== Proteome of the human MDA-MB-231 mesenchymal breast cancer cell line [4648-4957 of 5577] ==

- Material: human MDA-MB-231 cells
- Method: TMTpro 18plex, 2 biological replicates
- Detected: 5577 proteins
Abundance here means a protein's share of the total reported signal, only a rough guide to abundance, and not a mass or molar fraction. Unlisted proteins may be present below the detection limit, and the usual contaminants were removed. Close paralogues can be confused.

- LZTS2 [Q9BRK4] [35 ppm]
- SLC25A21 [Q9BQT8] [35 ppm]
- DTL [Q9NZJ0] [35 ppm]
- MED22 [Q15528] [35 ppm]
- HYPK [Q9NX55] [35 ppm]
- OTUB2 [Q96DC9] [35 ppm]
- BRAP [Q7Z569] [35 ppm]
- ESRRA [P11474] [35 ppm]
- TUT1 [Q9H6E5] [35 ppm]
- CUTC [Q9NTM9] [35 ppm]
- ELL [P55199] [35 ppm]
- METTL18 [O95568] [34 ppm]
- CENPM [Q9NSP4] [34 ppm]
- MARCHF5 [Q9NX47] [34 ppm]
- SMAD5 [Q99717] [34 ppm]
- PRDM2 [Q13029] [34 ppm]
- GOLGA1 [Q92805] [34 ppm]
- NEDD4 [P46934] [34 ppm]
- RAB27A [P51159] [34 ppm]
- VPS36 [Q86VN1] [34 ppm]
- INPP5K [Q9BT40] [34 ppm]
- ARVCF [O00192] [34 ppm]
- ACSS3 [Q9H6R3] [34 ppm]
- RAB1B [Q9H0U4] [34 ppm]
- RB1CC1 [Q8TDY2] [34 ppm]
- TENT4A [Q5XG87] [34 ppm]
- TUBB4B [P68371] [34 ppm]
- ALG11 [Q2TAA5] [34 ppm]
- ANK2 [Q01484] [34 ppm]
- ALG3 [Q92685] [34 ppm]
- DFFB [O76075] [34 ppm]
- COA1 [Q9GZY4] [34 ppm]
- CHMP5 [Q9NZZ3] [34 ppm]
- BSDC1 [Q9NW68] [34 ppm]
- SIRT6 [Q8N6T7] [34 ppm]
- CLP1 [Q92989] [34 ppm]
- SAR1B [Q9Y6B6] [34 ppm]
- EMC10 [Q5UCC4] [34 ppm]
- RTN2 [O75298] [34 ppm]
- AP1S2 [P56377] [34 ppm]
- RUNDC1 [Q96C34] [34 ppm]
- STK3 [Q13188] [34 ppm]
- RALYL [Q86SE5] [34 ppm]
- NCOA3 [Q9Y6Q9] [34 ppm]
- PIBF1 [Q8WXW3] [34 ppm]
- OS9 [Q13438] [34 ppm]
- B3GAT3 [O94766] [34 ppm]
- LRRC8C [Q8TDW0] [34 ppm]
- MTMR2 [Q13614] [34 ppm]
- EPM2AIP1 [Q7L775] [34 ppm]
- WDR70 [Q9NW82] [34 ppm]
- TSC22D4 [Q9Y3Q8] [34 ppm]
- ZNHIT2 [Q9UHR6] [34 ppm]
- CUL7 [Q14999] [34 ppm]
- TDP2 [O95551] [34 ppm]
- SLC1A4 [P43007] [34 ppm]
- HDHD3 [Q9BSH5] [33 ppm]
- GLCE [O94923] [33 ppm]
- DTX3L [Q8TDB6] [33 ppm]
- FXN [Q16595] [33 ppm]
- EXT2 [Q93063] [33 ppm]
- SLC25A44 [Q96H78] [33 ppm]
- RBSN [Q9H1K0] [33 ppm]
- SOWAHC [Q53LP3] [33 ppm]
- TIMP2 [P16035] [33 ppm]
- KATNA1 [O75449] [33 ppm]
- TTC39B [Q5VTQ0] [33 ppm]
- ITPRIP [Q8IWB1] [33 ppm]
- TOM1 [O60784] [33 ppm]
- TMLHE [Q9NVH6] [33 ppm]
- ZNF318 [Q5VUA4] [33 ppm]
- EXOG [Q9Y2C4] [33 ppm]
- COMTD1 [Q86VU5] [33 ppm]
- IRF2BP2 [Q7Z5L9] [33 ppm]
- RILPL1 [Q5EBL4] [33 ppm]
- SNX13 [Q9Y5W8] [33 ppm]
- DNAJA3 [Q96EY1] [33 ppm]
- SLC26A2 [P50443] [33 ppm]
- SDC1 [P18827] [33 ppm]
- ITGB6 [P18564] [33 ppm]
- PDPK1 [O15530] [33 ppm]
- MRPL40 [Q9NQ50] [33 ppm]
- SYNJ1 [O43426] [33 ppm]
- MIA2 [Q96PC5] [33 ppm]
- EMC4 [Q5J8M3] [33 ppm]
- DIP2C [Q9Y2E4] [33 ppm]
- ALG9 [Q9H6U8] [33 ppm]
- PACSIN3 [Q9UKS6] [33 ppm]
- CMIP [Q8IY22] [33 ppm]
- RIPK2 [O43353] [33 ppm]
- CYP1A1 [P04798] [33 ppm]
- AP4B1 [Q9Y6B7] [33 ppm]
- USP20 [Q9Y2K6] [33 ppm]
- DSN1 [Q9H410] [33 ppm]
- GPAM [Q9HCL2] [33 ppm]
- BSPRY [Q5W0U4] [33 ppm]
- TAF6 [P49848] [33 ppm]
- CDC42BPG [Q6DT37] [33 ppm]
- MTCL1 [Q9Y4B5] [33 ppm]
- PCCA [P05165] [33 ppm]
- POFUT2 [Q9Y2G5] [33 ppm]
- MED10 [Q9BTT4] [33 ppm]
- EZH2 [Q15910] [33 ppm]
- PARD6A [Q9NPB6] [32 ppm]
- CRELD1 [Q96HD1] [32 ppm]
- HS1BP3 [Q53T59] [32 ppm]
- GOSR1 [O95249] [32 ppm]
- PEAK1 [Q9H792] [32 ppm]
- NOL8 [Q76FK4] [32 ppm]
- RNF170 [Q96K19] [32 ppm]
- TGFBRAP1 [Q8WUH2] [32 ppm]
- TBC1D17 [Q9HA65] [32 ppm]
- PRKD2 [Q9BZL6] [32 ppm]
- BCL10 [O95999] [32 ppm]
- KIF20A [O95235] [32 ppm]
- B4GALT1 [P15291] [32 ppm]
- CNOT3 [O75175] [32 ppm]
- TMEM135 [Q86UB9] [32 ppm]
- RC3H2 [Q9HBD1] [32 ppm]
- TRAPPC10 [P48553] [32 ppm]
- MPG [P29372] [32 ppm]
- NDE1 [Q9NXR1] [32 ppm]
- WDR37 [Q9Y2I8] [32 ppm]
- MT-ND1 [P03886] [32 ppm]
- UBE2L6 [O14933] [32 ppm]
- TTN [Q8WZ42] [32 ppm]
- NUDT12 [Q9BQG2] [32 ppm]
- TDG [Q13569] [32 ppm]
- MYO9A [B2RTY4] [32 ppm]
- MAN1A1 [P33908] [32 ppm]
- MTARC2 [Q969Z3] [32 ppm]
- MOCS1 [Q9NZB8] [32 ppm]
- GM2A [P17900] [32 ppm]
- TMSB4X [P62328] [32 ppm]
- GSTT2B [P0CG30] [32 ppm]
- MMGT1 [Q8N4V1] [32 ppm]
- TTC17 [Q96AE7] [32 ppm]
- ASH1L [Q9NR48] [32 ppm]
- C1orf52 [Q8N6N3] [32 ppm]
- DMAC2 [Q9NW81] [32 ppm]
- EPHX2 [P34913] [32 ppm]
- MICAL3 [Q7RTP6] [32 ppm]
- ALS2 [Q96Q42] [32 ppm]
- CAB39L [Q9H9S4] [31 ppm]
- KIFC3 [Q9BVG8] [31 ppm]
- IRF2BPL [Q9H1B7] [31 ppm]
- KAT2A [Q92830] [31 ppm]
- CENPU [Q71F23] [31 ppm]
- ZC3H12A [Q5D1E8] [31 ppm]
- CCDC88C [Q9P219] [31 ppm]
- PRPF38B [Q5VTL8] [31 ppm]
- ARHGEF26 [Q96DR7] [31 ppm]
- NMT2 [O60551] [31 ppm]
- ANO1 [Q5XXA6] [31 ppm]
- TRIM11 [Q96F44] [31 ppm]
- NR2C1 [P13056] [31 ppm]
- RNF10 [Q8N5U6] [31 ppm]
- NDUFAF3 [Q9BU61] [31 ppm]
- EXOSC8 [Q96B26] [31 ppm]
- PAN2 [Q504Q3] [31 ppm]
- CTSB [P07858] [31 ppm]
- STK4 [Q13043] [31 ppm]
- PGS1 [Q32NB8] [31 ppm]
- TMEM167A [Q8TBQ9] [31 ppm]
- ADO [Q96SZ5] [31 ppm]
- MSL2 [Q9HCI7] [31 ppm]
- MTO1 [Q9Y2Z2] [31 ppm]
- UBA7 [P41226] [31 ppm]
- MAPRE2 [Q15555] [31 ppm]
- MIS12 [Q9H081] [31 ppm]
- NME6 [O75414] [31 ppm]
- IER3IP1 [Q9Y5U9] [31 ppm]
- ZBTB21 [Q9ULJ3] [31 ppm]
- PHACTR4 [Q8IZ21] [31 ppm]
- ZNF280D [Q6N043] [31 ppm]
- LAMTOR1 [Q6IAA8] [31 ppm]
- SLC25A40 [Q8TBP6] [31 ppm]
- PFKFB2 [O60825] [31 ppm]
- GNB2 [P62879] [31 ppm]
- RBM41 [Q96IZ5] [31 ppm]
- SPC24 [Q8NBT2] [31 ppm]
- PRAF2 [O60831] [31 ppm]
- MCUB [Q9NWR8] [31 ppm]
- KDM4B [O94953] [31 ppm]
- UBE2D3 [P61077] [31 ppm]
- ZNF618 [Q5T7W0] [30 ppm]
- SEPHS2 [Q99611] [30 ppm]
- FRMD8 [Q9BZ67] [30 ppm]
- RALA [P11233] [30 ppm]
- PTPN3 [P26045] [30 ppm]
- TARBP2 [Q15633] [30 ppm]
- ISYNA1 [Q9NPH2] [30 ppm]
- CNKSR1 [Q969H4] [30 ppm]
- UBE2A [P49459] [30 ppm]
- FKBP9 [O95302] [30 ppm]
- ZFYVE1 [Q9HBF4] [30 ppm]
- NFKBIE [O00221] [30 ppm]
- IAH1 [Q2TAA2] [30 ppm]
- NSUN4 [Q96CB9] [30 ppm]
- METTL1 [Q9UBP6] [30 ppm]
- HIKESHI [Q53FT3] [30 ppm]
- ALG2 [Q9H553] [30 ppm]
- KTI12 [Q96EK9] [30 ppm]
- RBM47 [A0AV96] [30 ppm]
- ANKRD13A [Q8IZ07] [30 ppm]
- PLEKHG4 [Q58EX7] [30 ppm]
- DTNBP1 [Q96EV8] [30 ppm]
- KIAA0930 [Q6ICG6] [30 ppm]
- POMGNT1 [Q8WZA1] [30 ppm]
- STEAP4 [Q687X5] [30 ppm]
- FUS [P35637] [30 ppm]
- MFAP1 [P55081] [30 ppm]
- MYL6B [P14649] [30 ppm]
- UQCRQ [O14949] [30 ppm]
- MRPL58 [Q14197] [30 ppm]
- FHOD3 [Q2V2M9] [30 ppm]
- NMNAT1 [Q9HAN9] [30 ppm]
- CLOCK [O15516] [30 ppm]
- DMXL1 [Q9Y485] [30 ppm]
- POLR3D [P05423] [30 ppm]
- GPATCH2 [Q9NW75] [30 ppm]
- PRKAG2 [Q9UGJ0] [30 ppm]
- AIFM2 [Q9BRQ8] [30 ppm]
- SLC4A2 [P04920] [30 ppm]
- KIAA1191 [Q96A73] [30 ppm]
- CDK11B [P21127] [30 ppm]
- C7orf25 [Q9BPX7] [29 ppm]
- ATPAF1 [Q5TC12] [29 ppm]
- PYM1 [Q9BRP8] [29 ppm]
- RAB24 [Q969Q5] [29 ppm]
- TIA1 [P31483] [29 ppm]
- RFXANK [O14593] [29 ppm]
- OXR1 [Q8N573] [29 ppm]
- HPS5 [Q9UPZ3] [29 ppm]
- UBB [P0CG47] [29 ppm]
- CDC42EP1 [Q00587] [29 ppm]
- LIN9 [Q5TKA1] [29 ppm]
- EP300 [Q09472] [29 ppm]
- IBTK [Q9P2D0] [29 ppm]
- DENND1A [Q8TEH3] [29 ppm]
- APTX [Q7Z2E3] [29 ppm]
- TRAPPC2L [Q9UL33] [29 ppm]
- NIPA2 [Q8N8Q9] [29 ppm]
- KANK1 [Q14678] [29 ppm]
- POLR2J [P52435] [29 ppm]
- PISD [Q9UG56] [29 ppm]
- DVL2 [O14641] [29 ppm]
- UBE2R2 [Q712K3] [29 ppm]
- POMGNT2 [Q8NAT1] [29 ppm]
- GLCCI1 [Q86VQ1] [29 ppm]
- ABCA12 [Q86UK0] [29 ppm]
- TSC1 [Q92574] [29 ppm]
- HEATR6 [Q6AI08] [29 ppm]
- RP9 [Q8TA86] [29 ppm]
- NRF1 [Q16656] [29 ppm]
- H3-3A [P84243] [29 ppm]
- GSTM4 [Q03013] [29 ppm]
- RNF123 [Q5XPI4] [29 ppm]
- SRPK2 [P78362] [29 ppm]
- PWWP2A [Q96N64] [29 ppm]
- ACBD7 [Q8N6N7] [29 ppm]
- IMP3 [Q9NV31] [29 ppm]
- UBE2Q2 [Q8WVN8] [29 ppm]
- LSM7 [Q9UK45] [29 ppm]
- CKAP2L [Q8IYA6] [29 ppm]
- CHLSN [Q9BRJ6] [29 ppm]
- SEPSECS [Q9HD40] [29 ppm]
- MGST3 [O14880] [29 ppm]
- GPAT4 [Q86UL3] [29 ppm]
- RNASEL [Q05823] [29 ppm]
- GUF1 [Q8N442] [29 ppm]
- MGLL [Q99685] [29 ppm]
- TNIP1 [Q15025] [28 ppm]
- PPIL2 [Q13356] [28 ppm]
- POF1B [Q8WVV4] [28 ppm]
- METTL5 [Q9NRN9] [28 ppm]
- TMT1A [Q9H8H3] [28 ppm]
- COL6A2 [P12110] [28 ppm]
- ATP7A [Q04656] [28 ppm]
- PLEKHA1 [Q9HB21] [28 ppm]
- NFX1 [Q12986] [28 ppm]
- DOCK10 [Q96BY6] [28 ppm]
- ARL2BP [Q9Y2Y0] [28 ppm]
- TENT2 [Q6PIY7] [28 ppm]
- LCLAT1 [Q6UWP7] [28 ppm]
- SMARCAL1 [Q9NZC9] [28 ppm]
- ENSA [O43768] [28 ppm]
- CD276 [Q5ZPR3] [28 ppm]
- PPP1CA [P62136] [28 ppm]
- DAAM1 [Q9Y4D1] [28 ppm]
- TCAF2 [A6NFQ2] [28 ppm]
- KIF16B [Q96L93] [28 ppm]
- CDKN2AIPNL [Q96HQ2] [28 ppm]
- METTL4 [Q8N3J2] [28 ppm]
- ABCD1 [P33897] [28 ppm]
- ARL8B [Q9NVJ2] [28 ppm]
- HIF1AN [Q9NWT6] [28 ppm]
- ADISSP [Q9GZN8] [28 ppm]
- DMAC2L [Q99766] [28 ppm]
- PAAF1 [Q9BRP4] [28 ppm]
- OGFOD3 [Q6PK18] [28 ppm]
- ALG13 [Q9NP73] [28 ppm]
- NDUFB6 [O95139] [28 ppm]
- GDAP2 [Q9NXN4] [28 ppm]
- VPS4A [Q9UN37] [28 ppm]
- WWC1 [Q8IX03] [28 ppm]
- NUDCD2 [Q8WVJ2] [28 ppm]
- INTS15 [Q96N11] [28 ppm]
- NT5C3B [Q969T7] [27 ppm]
- RPE [Q96AT9] [27 ppm]